Macaca fascicularis Protein transport protein SEC23 (SEC23A)

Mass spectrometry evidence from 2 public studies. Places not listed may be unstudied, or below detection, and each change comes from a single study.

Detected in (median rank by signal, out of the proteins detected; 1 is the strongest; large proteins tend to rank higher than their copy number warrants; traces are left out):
cerebral cortex — #930 of 5300 (1 study)
spinal cord — #1400 of 5200 (1 study)

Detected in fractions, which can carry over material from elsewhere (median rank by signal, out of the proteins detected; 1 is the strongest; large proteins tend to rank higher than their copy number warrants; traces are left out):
cerebral cortex, synaptosomes — #1900 of 7900 (1 study)